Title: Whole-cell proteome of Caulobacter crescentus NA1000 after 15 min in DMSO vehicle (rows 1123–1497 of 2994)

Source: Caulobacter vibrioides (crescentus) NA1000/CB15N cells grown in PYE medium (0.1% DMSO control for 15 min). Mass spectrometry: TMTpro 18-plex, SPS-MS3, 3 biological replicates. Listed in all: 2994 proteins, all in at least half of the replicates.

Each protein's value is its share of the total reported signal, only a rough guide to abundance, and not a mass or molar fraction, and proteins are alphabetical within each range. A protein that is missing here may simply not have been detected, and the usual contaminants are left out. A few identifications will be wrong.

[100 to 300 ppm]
3-phosphoshikimate 1-carboxyvinyltransferase (aroA) [B8H6A8]; Shikimate kinase (aroK) [B8H331]; Biotin synthesis protein bioC (bioC) [A0A0H3C6I4]; ATP-dependent dethiobiotin synthetase BioD (bioD) [B8GVE1]; Cytochrome c-type biogenesis protein CcmE (ccmE) [B8H1L5]; Putative pyruvate, phosphate dikinase regulatory protein (CCNA_00001) [A0A0H3C520]; Nucleoside triphosphate pyrophosphatase (CCNA_00002) [A0A0H3C5Q9]; Periplasmic protein (CCNA_00023) [A0A0H3C5S3]; 2OG-Fe(II) oxygenase (CCNA_00027) [A0A0H3C539]; TonB-dependent receptor (CCNA_00028) [A0A0H3C5S7]; DUF2939 domain-containing protein (CCNA_00039) [A0A0H3C4C3]; L-asparaginase (CCNA_00096) [A0A0H3C578]; RNA-binding protein ProXp-ala (CCNA_00110) [A0A0H3C2S2]; AmpG protein (CCNA_00136) [A0A0H3C4J9]; TonB-dependent receptor (CCNA_00138) [A0A0H3C625].
Tetratricopeptide repeat family protein (CCNA_00141) [A0A0H3C4K3]; O-antigen polymerase (CCNA_00164) [A0A0H3C5B6]; TonB-dependent receptor (CCNA_00185) [A0A0H3C662]; DUF1353 domain-containing protein (CCNA_00218) [A0A0H3C324]; Uncharacterized protein (CCNA_00221) [A0A0H3C4R2]; WecE-family cell wall biogenesis enzyme (CCNA_00234) [A0A0H3C5G4]; Putative pterin-4-alpha-carbinolamine dehydratase (CCNA_00245) [B8GYB5]; Poly(3-hydroxyalkanoate) depolymerase (CCNA_00250) [A0A0H3C4T8]; 2-dehydropantoate 2-reductase (CCNA_00262) [A0A0H3C5I7]; Nucleoid-associated protein CCNA_00269 (CCNA_00269) [B8GYD9]; NAD(P)H-quinone reductase (CCNA_00279) [A0A0H3C375]; Conserved cell surface protein (CCNA_00282) [A0A0H3C471]; Phosphotransferase family protein (CCNA_00301) [A0A0H3C4Z9]; Uncharacterized protein (CCNA_00318) [A0A0H3C499]; FMN-binding nitroreductase family enzyme (CCNA_00327) [A0A0H3C5M4].
Integral membrane protein (CCNA_00352) [A0A0H3C4C4]; Hot dog superfamily thioesterase (CCNA_00361) [A0A0H3C3E4]; Magnesium and cobalt efflux protein corC-like protein (CCNA_00369) [A0A0H3C5Q3]; Uncharacterized protein (CCNA_00375) [A0A0H3C6P2]; Esterase lipase Family protein (CCNA_00388) [A0A0H3C6Q2]; Aminomethyltransferase family protein (CCNA_00389) [A0A0H3C3H4]; Zinc metallohydrolase, glyoxalase II family (CCNA_00399) [A0A0H3C3I8]; Short chain dehydrogenase (CCNA_00403) [A0A0H3C6R5]; SDR pteridine reductase (CCNA_00422) [A0A0H3C5D6]; Glucosamine-6-phosphate deaminase (CCNA_00453) [A0A0H3C5F8]; Alkaline phosphatase (CCNA_00487) [A0A0H3C5Z5]; Transport protein (CCNA_00494) [A0A0H3C5Z9]; Rhamnosyl transferase (CCNA_00497) [A0A0H3C6Z5]; Hydroxymethylglutaryl-CoA lyase (CCNA_00500) [A0A0H3C5J6]; Glucosyltransferase (CCNA_00501) [A0A0H3C602].
Integral membrane protein (CCNA_00516) [A0A0H3C5M9]; Uncharacterized protein (CCNA_00519) [A0A0H3C615]; Purine nucleoside phosphorylase (CCNA_00523) [A0A0H3C4W1]; HTH tetR-type domain-containing protein (CCNA_00529) [A0A0H3C4W5]; Methyl-accepting chemotaxis protein (CCNA_00543) [A0A0H3C4X3]; Transposase (CCNA_00548) [A0A0H3CAT5]; Methyltransferase (CCNA_00558) [A0A0H3C502]; mannonate dehydratase (CCNA_00566) [A0A0H3C643]; phosphoenolpyruvate--protein phosphotransferase (CCNA_00571) [A0A0H3C647]; TonB-dependent receptor (CCNA_00573) [A0A0H3C423]; TonB-dependent receptor (CCNA_00615) [A0A0H3C5V2]; CHASE2 membrane receptor (CCNA_00635) [A0A0H3C5X1]; Heme:hemopexin-binding protein (CCNA_00639) [A0A0H3C583]; type I site-specific deoxyribonuclease (CCNA_00659) [A0A0H3C5A5]; Lipopolysaccharide biosynthesis protein (CCNA_00667) [A0A0H3C6B7].
ABC-type polysaccharide/polyol phosphate transport system, ATPase component (CCNA_00670) [A0A0H3C5B4]; UrcA family protein (CCNA_00705) [A0A0H3C5D5]; Articulin (CCNA_00711) [A0A0H3C5D9]; Uncharacterized protein (CCNA_00729) [A0A0H3C7N4]; HAD superfamily sugar phosphatase (CCNA_00742) [A0A0H3C7P2]; Lysine 2,3-aminomutase (CCNA_00753) [A0A0H3C4I7]; TetR family transcriptional regulator (CCNA_00769) [A0A0H3C4K4]; Carboxypeptidase S (CCNA_00773) [A0A0H3C6J6]; GntR-family transcriptional regulator (CCNA_00824) [A0A0H3C5M5]; Alpha-L-fucosidase (CCNA_00837) [A0A0H3C6F1]; DUF1178 domain-containing protein (CCNA_00870) [A0A0H3C6Q1]; Carbon-nitrogen hydrolase family protein (CCNA_00871) [A0A0H3C805]; 8-oxo-dGTP diphosphatase (CCNA_00876) [A0A0H3C810]; Lumazine-binding domain protein (CCNA_00889) [A0A0H3C5U5]; Molybdenum cofactor sulfurase related protein (CCNA_00915) [A0A0H3C6N0].
MarR-family transcriptional regulator (CCNA_00939) [A0A0H3C601]; Nucleotidyltransferase (CCNA_00992) [A0A0H3C579]; Enoyl-CoA hydratase (CCNA_00996) [A0A0H3C8D1]; N-formylglutamate deformylase (CCNA_01009) [A0A0H3C694]; Histidine utilization repressor (CCNA_01013) [A0A0H3C748]; Copper resistance protein B (CCNA_01016) [A0A0H3C699]; Acyl-CoA synthetase (CCNA_01017) [A0A0H3C6Y6]; peptidylprolyl isomerase (CCNA_01030) [A0A0H3C5B3]; SbsA Ig-like domain-containing protein (CCNA_01080) [A0A0H3C5H9]; Cytosine-specific methyltransferase (CCNA_01085) [A0A0H3C5I3]; DUF4139 domain-containing protein (CCNA_01089) [A0A0H3C7A5]; Acylamino-acid-releasing enzyme (CCNA_01100) [A0A0H3C6H0]; ADP-heptose--LPS heptosyltransferase (CCNA_01103) [A0A0H3C7B3]; Palmitoyl-protein thioesterase ABHD10, mitochondrial (CCNA_01105) [A0A0H3C5J8]; Nucleoside-diphosphate-sugar epimerase (CCNA_01108) [A0A0H3C7B7].
MA superfamily peptidase (CCNA_01122) [A0A0H3C6I6]; Uncharacterized protein (CCNA_01135) [A0A0H3C776]; Protoporphyrinogen oxidase (CCNA_01157) [A0A0H3C6L7]; 3-oxoadipyl-CoA thiolase (CCNA_01168) [A0A0H3C6M9]; DUF2849 domain-containing protein (CCNA_01176) [A0A0H3C8U1]; FecR family protein (CCNA_01188) [A0A0H3C6Q0]; YjgP/YjgQ family membrane permease (CCNA_01214) [A0A0H3C6S8]; Sphingosine kinase/diacylglycerol kinase-related protein (CCNA_01218) [A0A0H3C600]; LPS export ABC transporter periplasmic protein LptC (CCNA_01226) [A0A0H3C7M2]; histidine kinase (CCNA_01239) [A0A0H3C621]; Two-component response regulator (CCNA_01240) [A0A0H3C6V8]; Proline iminopeptidase (CCNA_01285) [A0A0H3C7R9]; ABC-type multidrug transport system, ATPase component (CCNA_01335) [A0A0H3C936]; Lactoylglutathione lyase (CCNA_01375) [A0A0H3C7Y0]; Glutathione S-transferase (CCNA_01376) [A0A0H3C976].
17 kDa surface antigen (CCNA_01386) [A0A0H3C987]; Phosphoglycerate mutase family protein (CCNA_01413) [A0A0H3C7A6]; dTDP-glucose 4,6-dehydratase (CCNA_01439) [A0A0H3C7C2]; Lipoprotein (CCNA_01445) [A0A0H3C6J5]; Phospho-2-dehydro-3-deoxyheptonate aldolase (CCNA_01463) [A0A0H3C6M7]; Cystine transport ATP-binding protein (CCNA_01506) [A0A0H3C7I6]; NAD(P)H:FMN oxidoreductase family protein (CCNA_01516) [A0A0H3C7J6]; FlaG superfamily protein (CCNA_01529) [A0A0H3C860]; Acetyltransferase (CCNA_01531) [A0A0H3C9M8]; Pirin family protein (CCNA_01539) [A0A0H3C871]; D-mannonate oxidoreductase (CCNA_01554) [A0A0H3C9R1]; SMc04008-like domain-containing protein (CCNA_01566) [A0A0H3C8A5]; Glutathione S-transferase (CCNA_01602) [A0A0H3C8D0]; Alkyl sulfatase (CCNA_01609) [A0A0H3C9V8]; NYN domain protein (CCNA_01619) [A0A0H3C8E5].
Arylamine N-acetyltransferase (CCNA_01634) [A0A0H3C732]; 2-nitropropane dioxygenase family protein (CCNA_01641) [A0A0H3C7X3]; Chemotaxis motB protein (CCNA_01644) [A0A0H3C8L1]; peptidylprolyl isomerase (CCNA_01654) [A0A0H3C747]; Xylose isomerase family protein (CCNA_01701) [A0A0H3C817]; Alanine racemase (CCNA_01733) [A0A0H3C843]; ABC transporter ATP-binding protein (CCNA_01769) [A0A0H3C913]; histidine kinase (CCNA_01777) [A0A0H3C7D7]; EcsC family protein (CCNA_01786) [A0A0H3CAB3]; Ferritin-like domain protein (CCNA_01806) [A0A0H3CAC8]; Nucleoside triphosphate pyrophosphohydrolase (CCNA_01821) [A0A0H3C8A3]; Two-component response regulator protein (CCNA_01845) [A0A0H3C8Y0]; SURF1-like protein (CCNA_01847) [A0A0H3CAG2]; Protein ydhR (CCNA_01912) [A0A0H3C7Q3]; FrnE protein (CCNA_01919) [A0A0H3C932].
Aldehyde dehydrogenase (CCNA_01925) [A0A0H3C9G0]; Uncharacterized protein (CCNA_01929) [A0A0H3C938]; ADP-heptose LPS heptosyltransferase (CCNA_01930) [A0A0H3C9G5]; HesB protein family (CCNA_01934) [A0A0H3C942]; Cysteine desulfurase (CCNA_01941) [A0A0H3CAQ6]; thioredoxin-dependent peroxiredoxin (CCNA_01947) [A0A0H3CAR2]; 1-acyl-sn-glycerol-3-phosphate acyltransferase (CCNA_01977) [A0A0H3C8N9]; Inosine-uridine nucleoside N-ribohydrolase (CCNA_02005) [A0A0H3C7Y5]; Lipoprotein releasing system transmembrane protein lolE (CCNA_02007) [A0A0H3C9A2]; NTF2 superfamily protein (CCNA_02028) [A0A0H3C8T1]; Phytoene/squalene synthase family protein (CCNA_02066) [A0A0H3CB12]; Conserved membrane spanning protein (CCNA_02067) [A0A0H3C841]; ATP-dependent protease subunit (CCNA_02072) [A0A0H3C846]; CusF-family protein (CCNA_02096) [A0A0H3C8Y5]; TonB-dependent outer membrane receptor (CCNA_02106) [A0A0H3C874].
ATP-dependent helicase, dinG family (CCNA_02118) [A0A0H3C881]; Acyl-CoA dehydrogenase, short-chain specific (CCNA_02129) [A0A0H3C889]; Dimethylallyltransferase/geranyltranstransferase (CCNA_02150) [A0A0H3C9P5]; VWA domain-containing protein (CCNA_02155) [A0A0H3C952]; Acetolactate synthase small subunit (CCNA_02186) [A0A0H3CBE5]; Curli production assembly/transport component csgg (CCNA_02207) [A0A0H3CBG3]; Dihydrofolate reductase (CCNA_02210) [A0A0H3C9U0]; Acyl-CoA dehydrogenase (CCNA_02215) [A0A0H3C9U5]; Methylenetetrahydrofolate reductase (CCNA_02224) [A0A0H3C9A8]; Conserved hypothetical cytosolic protein (CCNA_02249) [A0A0H3C9C8]; Magnesium transporter MgtE (CCNA_02256) [A0A0H3CA80]; TetR-family transcriptional regulator (CCNA_02287) [A0A0H3CA16]; Lipoprotein (CCNA_02295) [A0A0H3C8Q2]; EF hand domain protein (CCNA_02309) [A0A0H3CBR9]; DUF2093 domain-containing protein (CCNA_02330) [A0A0H3CA61].
Pentapeptide repeat protein (CCNA_02343) [A0A0H3C8U2]; FMN reductase (CCNA_02358) [A0A0H3CAG3]; Methyl-accepting chemotaxis protein (CCNA_02364) [A0A0H3CBW6]; SalR-family ligand-binding transcriptional regulator (CCNA_02401) [A0A0H3CAD0]; DUF2336 domain-containing protein (CCNA_02408) [A0A0H3CC06]; DadA-related amino acid oxidase (CCNA_02414) [A0A0H3C908]; Carboxymethylenebutenolidase (CCNA_02443) [A0A0H3C9S8]; UDP-glucose 4-epimerase (CCNA_02466) [A0A0H3CAI7]; Glutathione S-transferase (CCNA_02516) [A0A0H3CAQ4]; SAM-dependent methyltransferase (CCNA_02530) [A0A0H3CA07]; Aminotransferase (CCNA_02539) [A0A0H3CCD5]; Acyl-CoA dehydrogenase, short-chain specific (CCNA_02564) [A0A0H3CA38]; Glutathione S-transferase (CCNA_02569) [A0A0H3CA44]; Cyclohexanone monooxygenase (CCNA_02652) [A0A0H3CB53]; N-carbamoyl-L-amino acid hydrolase (CCNA_02686) [A0A0H3CAG9].
Chitooligosaccharide deacetylase (CCNA_02688) [A0A0H3CB99]; Inosine-uridine nucleoside N-ribohydrolase (CCNA_02698) [A0A0H3CBA8]; Xanthine dehydrogenase small subunit (CCNA_02702) [A0A0H3CB95]; DUF2336 domain-containing protein (CCNA_02720) [A0A0H3CBC6]; Oligopeptide transporter (CCNA_02729) [A0A0H3CBB6]; Two-component response regulator (CCNA_02783) [A0A0H3CD37]; Nickel-cobalt-cadmium resistance protein NccC (CCNA_02806) [A0A0H3CA14]; Microsomal dipeptidase (CCNA_02832) [A0A0H3CAT8]; histidine kinase (CCNA_02842) [A0A0H3CAU7]; histidine kinase (CCNA_02853) [A0A0H3CAV5]; Uncharacterized protein (CCNA_02913) [A0A0H3CDE9]; AAA-family ATPase (CCNA_02917) [A0A0H3CBU4]; Methyl-accepting chemotaxis protein (CCNA_02935) [A0A0H3CDH1]; Glutathione S-transferase (CCNA_02936) [A0A0H3CAC6]; MCP-signal associated domain protein (CCNA_02976) [A0A0H3CB44].
Polyprenyl-phosphate beta-D-glucosyltransferase (CCNA_02983) [A0A0H3CC09]; Silver efflux pump (CCNA_03001) [A0A0H3CDN1]; L-aspartate oxidase (CCNA_03007) [A0A0H3CDN6]; NlpC/P60 family protein (CCNA_03031) [A0A0H3CC60]; Protein tyrosine phosphatase (CCNA_03050) [A0A0H3CC46]; Limonene-1,2-epoxide hydrolase (CCNA_03056) [A0A0H3CC86]; Glutathione S-transferase (CCNA_03068) [A0A0H3CAN7]; OsmC-related redox protein (CCNA_03093) [A0A0H3CDX4]; Citrate lyase beta subunit (CCNA_03094) [A0A0H3CAR4]; Alkylphosphonate utilization operon protein PhnA (CCNA_03100) [A0A0H3CBE6]; DnaJ domain protein (CCNA_03105) [A0A0H3CDY5]; Cytidine deaminase (CCNA_03107) [A0A0H3CBF2]; Magnesium and cobalt efflux protein corB (CCNA_03112) [A0A0H3CDZ1]; NAD/mycothiol-dependent formaldehyde dehydrogenase (CCNA_03124) [A0A0H3CBH0]; phospholipase C (CCNA_03126) [A0A0H3CCF7].
Beta-xylanase (CCNA_03137) [A0A0H3CBI1]; histidine kinase (CCNA_03143) [A0A0H3CBI6]; Truncated hemoglobin (CCNA_03152) [A0A0H3CE28]; Biofilm formation and stress response factor BsmA (CCNA_03153) [A0A0H3CAW2]; SH3 domain protein (CCNA_03169) [A0A0H3CAX6]; histidine kinase (CCNA_03171) [A0A0H3CCG2]; 3-oxoacyl-(Acyl-carrier protein) reductase (CCNA_03172) [A0A0H3CCJ8]; Glutathione S-transferase (CCNA_03185) [A0A0H3CBN5]; Low-specificity L-threonine aldolase (CCNA_03190) [A0A0H3CBP0]; Threo-3-hydroxyaspartate ammonia-lyase (CCNA_03203) [A0A0H3CCI7]; Alanine racemase (CCNA_03204) [A0A0H3CCM6]; Dipeptide epimerase (CCNA_03211) [A0A0H3CB18]; Polyhydroxyalkanoic acid system protein (CCNA_03213) [A0A0H3CCJ7]; DUF983 domain-containing protein (CCNA_03214) [A0A0H3CCP1]; Pyridine nucleotide-disulfide oxidoreductase domain-containing protein 2 (CCNA_03221) [A0A0H3CEC1].
Tetratricopeptide repeat family protein (CCNA_03228) [A0A0H3CBU7]; Acetyl ornithine aminotransferase (CCNA_03233) [A0A0H3CBV1]; Putrescine-binding periplasmic protein (CCNA_03239) [A0A0H3CBV6]; DUF2332 domain-containing protein (CCNA_03246) [A0A0H3CCU0]; Aminobutyraldehyde dehydrogenase (CCNA_03278) [A0A0H3CB81]; Homoserine O-acetyltransferase (CCNA_03309) [A0A0H3CCS8]; hydroxymethylpyrimidine kinase (CCNA_03331) [A0A0H3CC24]; Metallophosphatase domain protein (CCNA_03353) [A0A0H3CEN8]; glycerophosphodiester phosphodiesterase (CCNA_03381) [A0A0H3CC62]; PDZ domain trypsin-like serine protease (CCNA_03396) [A0A0H3CET4]; Ubiquinone biosynthesis protein COQ9 (CCNA_03405) [A0A0H3CD66]; 2-polyprenylphenol 6-hydroxylase accessory protein ubiB (CCNA_03421) [A0A0H3CD82]; UPF0335 protein CCNA_03428 (CCNA_03428) [B8H4R9]; S-adenosylmethionine-dependent methyltransferase (CCNA_03449) [A0A0H3CDB0]; ADP-ribose pyrophosphatase, nudix family (CCNA_03493) [A0A0H3CCE5].
Patatin-like phospholipase (CCNA_03494) [A0A0H3CD81]; FAD/FMN-containing dehydrogenase (CCNA_03500) [A0A0H3CD86]; YceI/cytochrome b561 periplasmic protein (CCNA_03502) [A0A0H3CF39]; NADH-ubiquinone oxidoreductase (CCNA_03538) [A0A0H3CF78]; TonB-dependent receptor (CCNA_03574) [A0A0H3CDQ6]; SWIM zinc finger family protein (CCNA_03596) [A0A0H3CC00]; Patatin family phospholipase domain protein (CCNA_03602) [A0A0H3CCM4]; Uncharacterized protein (CCNA_03604) [A0A0H3CDT3]; Methyltransferase (CCNA_03610) [A0A0H3CDJ7]; PiuB-related membrane protein (CCNA_03616) [A0A0H3CDU1]; GDP-mannose pyrophosphatase (CCNA_03645) [A0A0H3CFI3]; YnbE-like lipoprotein (CCNA_03666) [A0A0H3CDP7]; CoA-transferase family III protein (CCNA_03677) [A0A0H3CE04]; RNA polymerase sigma-54 factor (CCNA_03713) [A0A0H3CCA2]; OstA-like protein (CCNA_03715) [A0A0H3CDU2].
Ribonuclease D (CCNA_03717) [A0A0H3CFR3]; D,D-heptose 1,7-bisphosphate phosphatase (CCNA_03731) [A0A0H3CCB7]; DNA (cytosine-5-)-methyltransferase (CCNA_03741) [A0A0H3CFS9]; Acetylornithine deacetylase (CCNA_03746) [A0A0H3CFT4]; Thiol:disulfide interchange protein tlpA (CCNA_03788) [A0A0H3CED5]; Tellurium resistance protein terC (CCNA_03796) [A0A0H3CD83]; tRNA 2-methylthioadenosine synthase-like protein (CCNA_03798) [A0A0H3CEE4]; PadR-family transcriptional regulator (CCNA_03805) [A0A0H3CG28]; Outer membrane lipoprotein (CCNA_03806) [A0A0H3CCK7]; TetR-family transcriptional regulator (CCNA_03832) [A0A0H3CE71]; Gluconate 2-dehydrogenase/glyoxylate reductase/hydroxypyruvate reductase (CCNA_03838) [A0A0H3CE75]; Pyridoxal phosphate homeostasis protein (CCNA_03861) [A0A0H3CCP0]; Uncharacterized protein (CCNA_03889) [A0A0H3ICS0]; DUF3253 domain-containing protein (CCNA_03897) [A0A0H3ICZ1]; Energy transducer TonB (CCNA_03900) [A0A0H3IA83].
Lipoprotein (CCNA_03938) [A0A0H3IXN5]; DUF2147 domain-containing protein (CCNA_03949) [A0A0H3J445]; DNA methyltransferase CcrM (ccrMIM) [B8GZ33]; Glucan 1,4-beta-glucosidase (celD) [A0A0H3C9L1]; Two-component response regulator cenR (cenR) [A0A0H3CEJ4]; Probable chemoreceptor glutamine deamidase CheD (cheD) [B8GZ98]; CheE protein (cheE) [A0A0H3C6W4]; histidine kinase (chvG) [A0A0H3C4S8]; Protein CicA (cicA) [B8GX15]; Phosphopantetheine adenylyltransferase (coaD) [B8GVE7]; 3-demethoxyubiquinol 3-hydroxylase (coq7) [A0A0H3C8N7]; cytochrome-c oxidase (coxC) [A0A0H3CF49]; Outer membrane pilus secretion channel CpaC (cpaC) [A0A0H3CC36]; TadG/vWA-family protein CpaL (cpaL) [A0A0H3C404]; Two-component receiver protein CpdR (cpdR) [A0A0H3C5J9].
Heme A synthase (ctaA) [B8H551]; ABC transporter, ATP-binding protein cydD (cydD) [A0A0H3C5L2]; Adenosine 5'-phosphosulfate reductase (cysH) [A0A0H3C7B1]; Diaminopimelate epimerase (dapF) [B8GVW2]; D-alanine--D-alanine ligase (ddl) [A0A0H3CA93]; RNA polymerase-binding transcription factor DksA (dksA) [B8H0C0]; DNA polymerase III subunit epsilon (dnaQ) [A0A0H3C3K6]; 1-deoxy-D-xylulose 5-phosphate reductoisomerase (dxr) [B8GWR7]; Cell envelope integrity protein EipA (eipA) [A0A0H3C6G3]; Flagellar biosynthesis regulatory protein flaF (flaF) [A0A0H3C9M3]; Regulatory protein flaY (flaY) [A0A0H3C6U4]; Flagellum-specific ATP synthase (fliI) [B8H363]; Flagellar motor switch protein FliM (fliM) [B8GXB5]; Flagellar biosynthesis protein FliO (fliO) [A0A0H3C688]; Flagellin (fljJ) [A0A0H3C8A4].
Acetyltransferase flmH (flmH) [A0A0H3C854]; GTP cyclohydrolase 1 (folE) [A0A0H3C4T6]; CRP-family transcription regulator FtrB (ftrB) [A0A0H3C866]; Cell division protein FtsQ (ftsQ) [B8H082]; FtsZ-localized protein C (fzlC) [A0A0H3C3S1]; Aspartyl/glutamyl-tRNA(Asn/Gln) amidotransferase subunit C (gatC) [B8GZJ6]; Cell cycle regulatory protein GcrA (gcrA) [A0A0H3C9J4]; Glycine cleavage system H protein (gcvH) [B8H4V5]; Hydroxyacylglutathione hydrolase (gloB) [A0A0H3C4Z8]; Chromosome replication regulator protein HdaA (hdaA) [A0A0H3C884]; Oxygen-dependent coproporphyrinogen-III oxidase (hemF) [B8GZX1]; RNA-binding protein Hfq (hfq) [B8GW92]; Holdfast glycosyl transferase family 2 protein HfsL (hfsL) [A0A0H3C8V6]; Phosphoribosyl-AMP cyclohydrolase (hisI) [B8GZS0]; ATP-dependent protease subunit HslV (hslV) [A0A0H3CE80].
Protease HtpX homolog (htpX) [B8H051]; DNA-binding protein HU (hup) [B8GX11]; Inositol ABC transporter, periplasmic inositol-binding protein IbpA (ibpA) [A0A0H3C834]; Myo-inositol 2-dehydrogenase IdhA (idhA) [A0A0H3C7V9]; Malonate-semialdehyde dehydrogenase IolA (iolA) [A0A0H3C960]; 4-diphosphocytidyl-2-C-methyl-D-erythritol kinase (ispE) [B8H510]; histidine kinase (kdpD) [A0A0H3C8H5]; 2-isopropylmalate synthase (leuA) [B8H607]; 3-isopropylmalate dehydratase small subunit (leuD) [B8GY65]; Octanoyltransferase (lipB) [A0A0H3C8M0]; Lipid-A-disaccharide synthase (lpxB) [A0A0H3C7X4]; Tetraacyldisaccharide 4'-kinase (lpxK) [B8GYH3]; 5-methyltetrahydropteroyltriglutamate--homocysteine methyltransferase (metE) [A0A0H3C4V6]; Homoserine O-acetyltransferase (metXA) [B8GZZ0]; tRNA dimethylallyltransferase (miaA) [B8GXU1].
Division plane positioning ATPase MipZ (mipZ) [A0A0H3CA70]; tRNA-specific 2-thiouridylase MnmA (mnmA) [A0A0H3C6U5]; tRNA 5-methylaminomethyl-2-thiouridine biosynthesis bifunctional protein MnmC (mnmC) [A0A0H3C4L6]; tRNA modification GTPase MnmE (mnmE) [B8GW34]; GTP 3',8-cyclase (moaA) [A0A0H3C5R8]; Molybdenum cofactor biosynthesis protein B (moaB) [A0A0H3C3L0]; Chemotaxis motA protein (motA) [A0A0H3C5K4]; Phospho-N-acetylmuramoyl-pentapeptide-transferase (mraY) [B8H097]; Protein-methionine-sulfoxide reductase catalytic subunit MsrP (msrP) [A0A0H3CBM7]; N-acetylmuramate alpha-1-phosphate uridylyltransferase MurU (murU) [A0A0H3CFI8]; Transcriptional repressor NrdR (nrdR) [B8H533]; NADH-quinone oxidoreductase subunit J (nuoJ) [A0A0H3C9B2]; NADH-quinone oxidoreductase chain L (nuoL) [A0A0H3C8S0]; 3-methyl-2-oxobutanoate hydroxymethyltransferase (panB) [B8GVL8]; peptidoglycan glycosyltransferase (pbpC) [A0A0H3CES2].
Pyridoxine/pyridoxamine 5'-phosphate oxidase (pdxH) [B8H292]; Pyridoxine 5'-phosphate synthase (pdxJ) [B8H623]; Phosphate regulon transcriptional regulatory protein PhoB (phoB) [A0A0H3C4Z4]; histidine kinase (phoR) [A0A0H3C6G0]; Phosphate transport system permease protein PstA (pstA) [A0A0H3C480]; 7-cyano-7-deazaguanine synthase (queC) [B8H3X3]; 7-carboxy-7-deazaguanine synthase (queE) [A0A0H3CBX3]; NADPH-dependent 7-cyano-7-deazaguanine reductase (queF) [B8H0X4]; Ribokinase (rbsK) [A0A0H3C8D6]; DNA replication and repair protein RecF (recF) [B8GXP9]; Recombination protein RecR (recR) [B8GYE0]; Ribosome maturation factor RimM (rimM) [A0A0H3CFW1]; Ribosomal RNA large subunit methyltransferase J (rlmJ) [A0A0H3C6L3]; Large ribosomal subunit protein bL33 (rpmG) [B8GZL9]; Large ribosomal subunit protein bL36 (rpmJ) [B8H4S1].
16S rRNA m5C methyltransferase RsmB (rsmB) [A0A0H3C582]; Crossover junction endodeoxyribonuclease RuvC (ruvC) [A0A0H3CD11]; Protein translocase subunit SecE (secE) [A0A0H3CEJ9]; Lysozyme (spmX) [A0A0H3C9Y4]; Stalk cross-band protein StpB (stpB) [A0A0H3CAY8]; Sec-independent protein translocase protein TatA (tatA) [B8GX57]; Sec-independent protein translocase protein TatB (tatB) [B8GX56]; Queuine tRNA-ribosyltransferase (tgt) [A0A0H3C9Y7]; Thymidylate synthase (thyA) [A0A0H3C8H2]; Cyclic-di-GMP phosphodiesterase, flagellum assembly factor TipF (tipF) [A0A0H3C7P6]; tRNA (guanine-N(7)-)-methyltransferase (trmB) [B8GX04]; Ubiquinone/menaquinone biosynthesis C-methyltransferase UbiE (ubiE) [B8GVY5]; Exodeoxyribonuclease 7 large subunit (xseA) [B8GYM1]; D-xylose 1-dehydrogenase (xylB) [B8H1Z0]; Endoribonuclease YbeY (ybeY) [B8GX09].